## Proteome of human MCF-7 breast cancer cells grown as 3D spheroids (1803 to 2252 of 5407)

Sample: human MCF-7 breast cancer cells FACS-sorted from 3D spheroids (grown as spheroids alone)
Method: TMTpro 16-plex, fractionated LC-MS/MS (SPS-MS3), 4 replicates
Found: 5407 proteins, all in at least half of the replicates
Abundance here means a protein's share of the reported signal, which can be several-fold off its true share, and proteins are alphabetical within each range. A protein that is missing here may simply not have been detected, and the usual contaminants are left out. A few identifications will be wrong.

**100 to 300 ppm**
AAAS (Aladin)
AAK1 (AP2-associated protein kinase 1)
AATF (Protein AATF)
ABHD10 (Palmitoyl-protein thioesterase ABHD10, mitochondrial)
ADA (Adenosine deaminase)
ADD1 (Alpha-adducin)
ALDH16A1 (Aldehyde dehydrogenase family 16 member A1)
AP2S1 (AP-2 complex subunit sigma)
ARHGAP17 (Rho GTPase-activating protein 17)
ARHGEF17 (Rho guanine nucleotide exchange factor 17)
ARID4A (AT-rich interactive domain-containing protein 4A)
ARMC8 (Armadillo repeat-containing protein 8)
ARPC5L (Actin-related protein 2/3 complex subunit 5-like protein)
ASPSCR1 (Tether containing UBX domain for GLUT4)
ATP1B1 (Sodium/potassium-transporting ATPase subunit beta-1)
ATP6V0D1 (V-type proton ATPase subunit d 1)
ATXN10 (Ataxin-10)
B3GAT3 (Galactosylgalactosylxylosylprotein 3-beta-glucuronosyltransferase 3)
BCAR1 (Breast cancer anti-estrogen resistance protein 1)
BICD2 (Protein bicaudal D homolog 2)
BRD2 (Bromodomain-containing protein 2)
BTF3 (Transcription factor BTF3)
BZW2 (eIF5-mimic protein 1)
CAMK1D (Calcium/calmodulin-dependent protein kinase type 1D)
CAMK2D (Calcium/calmodulin-dependent protein kinase type II subunit delta)
CAPNS1 (Calpain small subunit 1)
CAPZA2 (F-actin-capping protein subunit alpha-2)
CCDC88A (Girdin)
CCDC88C (Protein Daple)
CCDC9 (Coiled-coil domain-containing protein 9)
CCNB1 (G2/mitotic-specific cyclin-B1)
CDK16 (Cyclin-dependent kinase 16)
CDK5 (Cyclin-dependent kinase 5)
CEP170B (Centrosomal protein of 170 kDa protein B)
CHD2 (Chromodomain-helicase-DNA-binding protein 2)
CKB (Creatine kinase B-type)
CNOT2 (CCR4-NOT transcription complex subunit 2)
CNP (2',3'-cyclic-nucleotide 3'-phosphodiesterase)
COG6 (Conserved oligomeric Golgi complex subunit 6)
COMMD8 (COMM domain-containing protein 8)
CREB1 (Cyclic AMP-responsive element-binding protein 1)
CTBP1 (C-terminal-binding protein 1)
CUEDC1 (CUE domain-containing protein 1)
CWC15 (Spliceosome-associated protein CWC15 homolog)
DCK (Deoxycytidine kinase)
DEPTOR (DEP domain-containing mTOR-interacting protein)
DIAPH2 (Protein diaphanous homolog 2)
DLAT (Dihydrolipoyllysine-residue acetyltransferase component of pyruvate dehydrogenase complex, mitochondrial)
DNAJA2 (DnaJ homolog subfamily A member 2)
DNPH1 (5-hydroxymethyl-dUMP N-hydrolase)
EEF2K (Eukaryotic elongation factor 2 kinase)
EHBP1 (EH domain-binding protein 1)
EIF3K (Eukaryotic translation initiation factor 3 subunit K)
EIF4ENIF1 (Eukaryotic translation initiation factor 4E transporter)
ELMO2 (Engulfment and cell motility protein 2)
ENO3 (Beta-enolase)
ENOPH1 (Enolase-phosphatase E1)
EPB41 (Protein 4.1)
EPHA4 (Ephrin type-A receptor 4)
EXOC6B (Exocyst complex component 6B)
FRK (Tyrosine-protein kinase FRK)
GALE (UDP-glucose 4-epimerase)
GALNT4 (Polypeptide N-acetylgalactosaminyltransferase 4)
GATD3 (Glutamine amidotransferase-like class 1 domain-containing protein 3, mitochondrial)
GCC1 (GRIP and coiled-coil domain-containing protein 1)
GNAQ (Guanine nucleotide-binding protein G(q) subunit alpha)
GNB2 (Guanine nucleotide-binding protein G(I)/G(S)/G(T) subunit beta-2)
GOLPH3 (Golgi phosphoprotein 3)
GREB1 (Protein GREB1)
GTPBP4 (GTP-binding protein 4)
GYS1 (Glycogen [starch] synthase, muscle)
HAUS3 (HAUS augmin-like complex subunit 3)
HMG20A (High mobility group protein 20A)
IAH1 (Isoamyl acetate-hydrolyzing esterase 1 homolog)
IDH3B (Isocitrate dehydrogenase [NAD] subunit beta, mitochondrial)
IFI35 (Interferon-induced 35 kDa protein)
IKBKG (NF-kappa-B essential modulator)
IQGAP3 (Ras GTPase-activating-like protein IQGAP3)
KANK2 (KN motif and ankyrin repeat domain-containing protein 2)
KAT7 (Histone acetyltransferase KAT7)
KDM5C (Lysine-specific demethylase 5C)
KIF21A (Kinesin-like protein KIF21A)
KIF3A (Kinesin-like protein KIF3A)
LDLRAP1 (Low density lipoprotein receptor adapter protein 1)
LIN7A (Protein lin-7 homolog A)
LSM14B (Protein LSM14 homolog B)
LSM4 (U6 snRNA-associated Sm-like protein LSm4)
LSR (Lipolysis-stimulated lipoprotein receptor)
MAN2A1 (Alpha-mannosidase 2)
MAP7 (Ensconsin)
METAP1 (Methionine aminopeptidase 1)
METAP2 (Methionine aminopeptidase 2)
METTL2A (tRNA N(3)-cytidine methyltransferase METTL2A)
MICALL2 (MICAL-like protein 2)
MLH1 (DNA mismatch repair protein Mlh1)
MMAB (Corrinoid adenosyltransferase MMAB)
MRPL47 (Large ribosomal subunit protein uL29m)
MTA3 (Metastasis-associated protein MTA3)
MYO1D (Unconventional myosin-Id)
MYO5B (Unconventional myosin-Vb)
NBEAL2 (Neurobeachin-like protein 2)
NDUFS7 (NADH dehydrogenase [ubiquinone] iron-sulfur protein 7, mitochondrial)
NECAP1 (Adaptin ear-binding coat-associated protein 1)
NIPSNAP1 (Protein NipSnap homolog 1)
NOL11 (Nucleolar protein 11)
NOP2 (28S rRNA (cytosine(4447)-C(5))-methyltransferase)
NOP58 (Nucleolar protein 58)
NUP188 (Nucleoporin NUP188)
NUP50 (Nuclear pore complex protein Nup50)
OTUD4 (OTU domain-containing protein 4)
OTULIN (Ubiquitin thioesterase otulin)
PATL1 (Protein PAT1 homolog 1)
PBDC1 (Protein PBDC1)
PDCD10 (Programmed cell death protein 10)
PDE12 (2',5'-phosphodiesterase 12)
PDHX (Pyruvate dehydrogenase protein X component, mitochondrial)
PFDN4 (Prefoldin subunit 4)
PHACTR4 (Phosphatase and actin regulator 4)
PHF14 (PHD finger protein 14)
PHKG2 (Phosphorylase b kinase gamma catalytic chain, liver/testis isoform)
PIK3R2 (Phosphatidylinositol 3-kinase regulatory subunit beta)
PNKP (Bifunctional polynucleotide phosphatase/kinase)
POLD1 (DNA polymerase delta catalytic subunit)
POLDIP2 (Polymerase delta-interacting protein 2)
PPIL1 (Peptidyl-prolyl cis-trans isomerase-like 1)
PPIP5K1 (Inositol hexakisphosphate and diphosphoinositol-pentakisphosphate kinase 1)
PPM1F (Protein phosphatase 1F)
PPP1CA (Serine/threonine-protein phosphatase PP1-alpha catalytic subunit)
PPT1 (Palmitoyl-protein thioesterase 1)
PPWD1 (Peptidylprolyl isomerase domain and WD repeat-containing protein 1)
PRKCI (Protein kinase C iota type)
PRKRA (Interferon-inducible double-stranded RNA-dependent protein kinase activator A)
PRPF4 (U4/U6 small nuclear ribonucleoprotein Prp4)
PRRC1 (Protein PRRC1)
PSMD10 (26S proteasome non-ATPase regulatory subunit 10)
PSMD9 (26S proteasome non-ATPase regulatory subunit 9)
PTGFRN (Prostaglandin F2 receptor negative regulator)
PTPRK (Receptor-type tyrosine-protein phosphatase kappa)
PUM1 (Pumilio homolog 1)
PXN (Paxillin)
QRICH1 (Transcriptional regulator QRICH1)
RAB11B (Ras-related protein Rab-11B)
RABEP2 (Rab GTPase-binding effector protein 2)
RABGGTA (Geranylgeranyl transferase type-2 subunit alpha)
RANBP9 (Ran-binding protein 9)
RASA1 (Ras GTPase-activating protein 1)
RBBP5 (Retinoblastoma-binding protein 5)
RBM28 (RNA-binding protein 28)
RCL1 (RNA 3'-terminal phosphate cyclase-like protein)
RCN2 (Reticulocalbin-2)
REEP5 (Receptor expression-enhancing protein 5)
RIN1 (Ras and Rab interactor 1)
RIOX1 (Ribosomal oxygenase 1)
RNF214 (RING finger protein 214)
RPL10 (60S ribosomal protein L10)
RPL11 (Large ribosomal subunit protein uL5)
RPL30 (Large ribosomal subunit protein eL30)
RPL34 (Large ribosomal subunit protein eL34)
RPL6 (Large ribosomal subunit protein eL6)
RPL8 (Large ribosomal subunit protein uL2)
RPN1 (Dolichyl-diphosphooligosaccharide--protein glycosyltransferase subunit 1)
RPRD1A (Regulation of nuclear pre-mRNA domain-containing protein 1A)
RRM2B (Ribonucleoside-diphosphate reductase subunit M2 B)
RSU1 (Ras suppressor protein 1)
RTCA (RNA 3'-terminal phosphate cyclase)
SBNO1 (Protein strawberry notch homolog 1)
SEC24D (Protein transport protein Sec24D)
SENP8 (Sentrin-specific protease 8)
SIPA1L1 (Signal-induced proliferation-associated 1-like protein 1)
SMAD4 (Mothers against decapentaplegic homolog 4)
STAT2 (Signal transducer and activator of transcription 2)
STK25 (Serine/threonine-protein kinase 25)
STK26 (Serine/threonine-protein kinase 26)
STK38 (Serine/threonine-protein kinase 38)
STX4 (Syntaxin-4)
STX6 (Syntaxin-6)
SYMPK (Symplekin)
SYTL4 (Synaptotagmin-like protein 4)
TARDBP (TAR DNA-binding protein 43)
TARS2 (Threonine--tRNA ligase, mitochondrial)
TBC1D22A (TBC1 domain family member 22A)
TBC1D9B (TBC1 domain family member 9B)
TIMM44 (Mitochondrial import inner membrane translocase subunit TIM44)
TMED2 (Transmembrane emp24 domain-containing protein 2)
TOR1AIP1 (Torsin-1A-interacting protein 1)
TRAPPC11 (Trafficking protein particle complex subunit 11)
TRIO (Triple functional domain protein)
TRIP12 (E3 ubiquitin-protein ligase TRIP12)
TRIP13 (Pachytene checkpoint protein 2 homolog)
TXNDC12 (Thioredoxin domain-containing protein 12)
U2AF2 (Splicing factor U2AF 65 kDa subunit)
UBTD2 (Ubiquitin domain-containing protein 2)
UBXN7 (UBX domain-containing protein 7)
UFSP2 (Ufm1-specific protease 2)
URI1 (Unconventional prefoldin RPB5 interactor 1)
USP13 (Ubiquitin carboxyl-terminal hydrolase 13)
VAMP8 (Vesicle-associated membrane protein 8)
VBP1 (Prefoldin subunit 3)
VPS18 (Vacuolar protein sorting-associated protein 18 homolog)
VPS26B (Vacuolar protein sorting-associated protein 26B)
WASHC5 (WASH complex subunit 5)
WDHD1 (WD repeat and HMG-box DNA-binding protein 1)
WDR43 (WD repeat-containing protein 43)
WWP2 (NEDD4-like E3 ubiquitin-protein ligase WWP2)
XAB2 (Pre-mRNA-splicing factor SYF1)

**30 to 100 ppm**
ACAA1 (3-ketoacyl-CoA thiolase, peroxisomal)
ACSS3 (Acyl-CoA synthetase short-chain family member 3, mitochondrial)
ACYP1 (Acylphosphatase-1)
ADAM10 (Disintegrin and metalloproteinase domain-containing protein 10)
ADARB1 (Double-stranded RNA-specific editase 1)
ADPRS (ADP-ribosylhydrolase ARH3)
ADSL (Adenylosuccinate lyase)
ADSS2 (Adenylosuccinate synthetase isozyme 2)
AFAP1 (Actin filament-associated protein 1)
AHCTF1 (Protein ELYS)
AIMP1 (Aminoacyl tRNA synthase complex-interacting multifunctional protein 1)
AK1 (Adenylate kinase isoenzyme 1)
AK4 (Adenylate kinase 4, mitochondrial)
AKR1C3 (Aldo-keto reductase family 1 member C3)
ALG13 (UDP-N-acetylglucosamine transferase subunit ALG13)
ALYREF (THO complex subunit 4)
ANAPC4 (Anaphase-promoting complex subunit 4)
ARF5 (ADP-ribosylation factor 5)
ARFGAP3 (ADP-ribosylation factor GTPase-activating protein 3)
ARFIP2 (Arfaptin-2)
ARID2 (AT-rich interactive domain-containing protein 2)
ARL6IP5 (PRA1 family protein 3)
ARMC1 (Armadillo repeat-containing protein 1)
ARMC9 (LisH domain-containing protein ARMC9)
ARPC1B (Actin-related protein 2/3 complex subunit 1B)
ASAP1 (Arf-GAP with SH3 domain, ANK repeat and PH domain-containing protein 1)
ATP6V1B1 (V-type proton ATPase subunit B, kidney isoform)
ATXN2 (Ataxin-2)
BAG5 (BAG family molecular chaperone regulator 5)
BCCIP (BRCA2 and CDKN1A-interacting protein)
BRAP (BRCA1-associated protein)
BTAF1 (TATA-binding protein-associated factor 172)
C1orf198 (Uncharacterized protein C1orf198)
C9orf78 (Splicing factor C9orf78)
CAMSAP2 (Calmodulin-regulated spectrin-associated protein 2)
CBR3 (Carbonyl reductase [NADPH] 3)
CDC42BPA (Serine/threonine-protein kinase MRCK alpha)
CDC42BPG (Serine/threonine-protein kinase MRCK gamma)
CDK9 (Cyclin-dependent kinase 9)
CHAC2 (Glutathione-specific gamma-glutamylcyclotransferase 2)
CHID1 (Chitinase domain-containing protein 1)
CHMP2B (Charged multivesicular body protein 2b)
CLASP1 (CLIP-associating protein 1)
CLP1 (Polyribonucleotide 5'-hydroxyl-kinase Clp1)
CLPP (ATP-dependent Clp protease proteolytic subunit, mitochondrial)
CNOT10 (CCR4-NOT transcription complex subunit 10)
CNOT3 (CCR4-NOT transcription complex subunit 3)
CNPY2 (Protein canopy homolog 2)
COG2 (Conserved oligomeric Golgi complex subunit 2)
COG3 (Conserved oligomeric Golgi complex subunit 3)
COMMD7 (COMM domain-containing protein 7)
CPSF2 (Cleavage and polyadenylation specificity factor subunit 2)
CTU2 (Cytoplasmic tRNA 2-thiolation protein 2)
CYB5R3 (NADH-cytochrome b5 reductase 3)
DDI2 (Protein DDI1 homolog 2)
DDT (D-dopachrome decarboxylase)
DDX47 (Probable ATP-dependent RNA helicase DDX47)
DGLUCY (D-glutamate cyclase, mitochondrial)
DIP2A (Disco-interacting protein 2 homolog A)
DNAJC21 (DnaJ homolog subfamily C member 21)
DNAJC8 (DnaJ homolog subfamily C member 8)
DNM1 (Dynamin-1)
DOP1B (Protein DOP1B)
DPYD (Dihydropyrimidine dehydrogenase [NADP(+)])
EBNA1BP2 (Probable rRNA-processing protein EBP2)
EEF1AKMT2 (EEF1A lysine methyltransferase 2)
EEFSEC (Selenocysteine-specific elongation factor)
EHMT1 (Histone-lysine N-methyltransferase EHMT1)
EHMT2 (Histone-lysine N-methyltransferase EHMT2)
EIF2B3 (Translation initiation factor eIF2B subunit gamma)
EIF2B4 (Translation initiation factor eIF2B subunit delta)
ELP3 (Elongator complex protein 3)
EMC2 (ER membrane protein complex subunit 2)
EML1 (Echinoderm microtubule-associated protein-like 1)
ENO2 (Gamma-enolase)
EP300 (Histone acetyltransferase p300)
ERLIN2 (Erlin-2)
EVL (Ena/VASP-like protein)
EXOC5 (Exocyst complex component 5)
FNBP4 (Formin-binding protein 4)
GABARAPL2 (Gamma-aminobutyric acid receptor-associated protein-like 2)
GAR1 (H/ACA ribonucleoprotein complex subunit 1)
GEMIN8 (Gem-associated protein 8)
GIT1 (ARF GTPase-activating protein GIT1)
GLO1 (Lactoylglutathione lyase)
GNL1 (Guanine nucleotide-binding protein-like 1)
GPHN (Gephyrin)
GRHL2 (Grainyhead-like protein 2 homolog)
GSE1 (Genetic suppressor element 1)
HELZ2 (3'-5' exoribonuclease HELZ2)
HIF1AN (Hypoxia-inducible factor 1-alpha inhibitor)
HINT2 (Adenosine 5'-monophosphoramidase HINT2)
HLA-A (HLA class I histocompatibility antigen, A alpha chain)
HMBS (Porphobilinogen deaminase)
HP1BP3 (Heterochromatin protein 1-binding protein 3)
HSP90AB4P (Putative heat shock protein HSP 90-beta 4)
HTATIP2 (Protein HTATIP2)
IFT74 (Intraflagellar transport protein 74 homolog)
IGBP1 (Immunoglobulin-binding protein 1)
INTS1 (Integrator complex subunit 1)
INTS10 (Integrator complex subunit 10)
KAT8 (Histone acetyltransferase KAT8)
KRT20 (Keratin, type I cytoskeletal 20)
L1CAM (Neural cell adhesion molecule L1)
LAMA5 (Laminin subunit alpha-5)
LARP4B (La-related protein 4B)
LEO1 (RNA polymerase-associated protein LEO1)
LLGL1 (Lethal(2) giant larvae protein homolog 1)
LSG1 (Large subunit GTPase 1 homolog)
LYPLAL1 (Lysophospholipase-like protein 1)
MAN2B2 (Epididymis-specific alpha-mannosidase)
MAP2K4 (Dual specificity mitogen-activated protein kinase kinase 4)
MAPRE2 (Microtubule-associated protein RP/EB family member 2)
MBD3 (Methyl-CpG-binding domain protein 3)
MCAT (Malonyl-CoA-acyl carrier protein transacylase, mitochondrial)
MDC1 (Mediator of DNA damage checkpoint protein 1)
METTL14 (N(6)-adenosine-methyltransferase non-catalytic subunit METTL14)
MIOS (GATOR2 complex protein MIOS)
MNAT1 (CDK-activating kinase assembly factor MAT1)
MOB4 (MOB-like protein phocein)
MORC3 (MORC family CW-type zinc finger protein 3)
MRI1 (Methylthioribose-1-phosphate isomerase)
MRPS9 (Small ribosomal subunit protein uS9m)
MRTFB (Myocardin-related transcription factor B)
MTCL1 (Microtubule cross-linking factor 1)
MTMR2 (Phosphatidylinositol-3,5-bisphosphate 3-phosphatase MTMR2)
MVB12A (Multivesicular body subunit 12A)
MYO9B (Unconventional myosin-IXb)
NAA25 (N-alpha-acetyltransferase 25, NatB auxiliary subunit)
NDUFA12 (NADH dehydrogenase [ubiquinone] 1 alpha subcomplex subunit 12)
NDUFAF5 (Arginine-hydroxylase NDUFAF5, mitochondrial)
NDUFV1 (NADH dehydrogenase [ubiquinone] flavoprotein 1, mitochondrial)
NEB (Nebulin)
NEMF (Ribosome quality control complex subunit NEMF)
NFIC (Nuclear factor 1 C-type)
NFYC (Nuclear transcription factor Y subunit gamma)
NHLRC2 (NHL repeat-containing protein 2)
NUCB2 (Nucleobindin-2)
NUDT18 (8-oxo-dGDP phosphatase NUDT18)
NUP35 (Nucleoporin NUP35)
NUTF2 (Nuclear transport factor 2)
NXN (Nucleoredoxin)
OARD1 (ADP-ribose glycohydrolase OARD1)
OAS3 (2'-5'-oligoadenylate synthase 3)
OSGEP (tRNA N6-adenosine threonylcarbamoyltransferase)
OXSR1 (Serine/threonine-protein kinase OSR1)
PAAF1 (Proteasomal ATPase-associated factor 1)
PALS1 (Protein PALS1)
PANK2 (Pantothenate kinase 2, mitochondrial)
PATJ (InaD-like protein)
PCBP1 (Poly(rC)-binding protein 1)
PCIF1 (mRNA (2'-O-methyladenosine-N(6)-)-methyltransferase)
PEF1 (Peflin)
PHF2 (Lysine-specific demethylase PHF2)
PIPSL (Putative PIP5K1A and PSMD4-like protein)
PLEKHA5 (Pleckstrin homology domain-containing family A member 5)
PLEKHA6 (Pleckstrin homology domain-containing family A member 6)
PMM1 (Phosphomannomutase 1)
POFUT2 (GDP-fucose protein O-fucosyltransferase 2)
POGLUT1 (Protein O-glucosyltransferase 1)
PPIP5K2 (Inositol hexakisphosphate and diphosphoinositol-pentakisphosphate kinase 2)
PPP1R10 (Serine/threonine-protein phosphatase 1 regulatory subunit 10)
PPP2R2A (Serine/threonine-protein phosphatase 2A 55 kDa regulatory subunit B alpha isoform)
PPP3CA (Protein phosphatase 3 catalytic subunit alpha)
PRCC (Proline-rich protein PRCC)
PRPF19 (Pre-mRNA-processing factor 19)
PRPF38B (Pre-mRNA-splicing factor 38B)
PRPF39 (Pre-mRNA-processing factor 39)
PRRC2B (Protein PRRC2B)
PSMD4 (26S proteasome non-ATPase regulatory subunit 4)
PTEN (Phosphatidylinositol 3,4,5-trisphosphate 3-phosphatase and dual-specificity protein phosphatase PTEN)
PUDP (Pseudouridine-5'-phosphatase)
PXDN (Peroxidasin homolog)
Q6ZMK1
QDPR (Dihydropteridine reductase)
QPRT (Nicotinate-nucleotide pyrophosphorylase [carboxylating])
RAB21 (Ras-related protein Rab-21)
RB1CC1 (RB1-inducible coiled-coil protein 1)
RBM33 (RNA-binding protein 33)
REPS2 (RalBP1-associated Eps domain-containing protein 2)
RHOC (Rho-related GTP-binding protein RhoC)
RIGI (Antiviral innate immune response receptor RIG-I)
RNASEH2B (Ribonuclease H2 subunit B)
RPL32 (Large ribosomal subunit protein eL32)
RPN2 (Dolichyl-diphosphooligosaccharide--protein glycosyltransferase subunit 2)
RPP40 (Ribonuclease P protein subunit p40)
RPS15 (Small ribosomal subunit protein uS19)
RPS17 (Small ribosomal subunit protein eS17)
RPS5 (Small ribosomal subunit protein uS7)
RRP1 (Ribosomal RNA processing protein 1 homolog A)
RSBN1 (Lysine-specific demethylase 9)
SAP130 (Histone deacetylase complex subunit SAP130)
SAP18 (Histone deacetylase complex subunit SAP18)
SARNP (SAP domain-containing ribonucleoprotein)
SCAMP1 (Secretory carrier-associated membrane protein 1)
SCPEP1 (Retinoid-inducible serine carboxypeptidase)
SDF2 (Stromal cell-derived factor 2)
SDSL (Serine dehydratase-like)
SEC24B (Protein transport protein Sec24B)
SH2D4A (SH2 domain-containing protein 4A)
SMARCA2 (SWI/SNF-related matrix-associated actin-dependent regulator of chromatin subfamily A member 2)
SMG6 (Telomerase-binding protein EST1A)
SMG7 (Nonsense-mediated mRNA decay factor SMG7)
SORT1 (Sortilin)
SPAG7 (Sperm-associated antigen 7)
SPRYD4 (SPRY domain-containing protein 4)
SRPRA (Signal recognition particle receptor subunit alpha)
STAMBP (STAM-binding protein)
STXBP1 (Syntaxin-binding protein 1)
SUDS3 (Sin3 histone deacetylase corepressor complex component SDS3)
SURF2 (Surfeit locus protein 2)
TACC2 (Transforming acidic coiled-coil-containing protein 2)
TANC1 (Protein TANC1)
TBC1D10B (TBC1 domain family member 10B)
TBC1D23 (TBC1 domain family member 23)
TBCB (Tubulin-folding cofactor B)
TBCEL (Tubulin-specific chaperone cofactor E-like protein)
THTPA (Thiamine-triphosphatase)
TIGAR (Fructose-2,6-bisphosphatase TIGAR)
TNPO1 (Transportin-1)
TRIP10 (Cdc42-interacting protein 4)
TSEN34 (tRNA-splicing endonuclease subunit Sen34)
TSR1 (Pre-rRNA-processing protein TSR1 homolog)
TXLNG (Gamma-taxilin)
UAP1L1 (UDP-N-acetylhexosamine pyrophosphorylase-like protein 1)
UBE2A (Ubiquitin-conjugating enzyme E2 A)
UBE2G1 (Ubiquitin-conjugating enzyme E2 G1)
UBE2H (Ubiquitin-conjugating enzyme E2 H)
UBE2M (NEDD8-conjugating enzyme Ubc12)
UBQLN2 (Ubiquilin-2)
UQCRB (Cytochrome b-c1 complex subunit 7)
USP48 (Ubiquitin carboxyl-terminal hydrolase 48)
UTP20 (Small subunit processome component 20 homolog)
VPS13D (Intermembrane lipid transfer protein VPS13D)
WDR36 (WD repeat-containing protein 36)
WIPF2 (WAS/WASL-interacting protein family member 2)
WIPI2 (WD repeat domain phosphoinositide-interacting protein 2)
YBX2 (Y-box-binding protein 2)
YJU2 (Splicing factor YJU2)
ZC3H11A (Zinc finger CCCH domain-containing protein 11A)
ZC3H18 (Zinc finger CCCH domain-containing protein 18)
ZNF217 (Zinc finger protein 217)
ZNF830 (Zinc finger protein 830)
ZW10 (Centromere/kinetochore protein zw10 homolog)
ZZEF1 (Zinc finger ZZ-type and EF-hand domain-containing protein 1)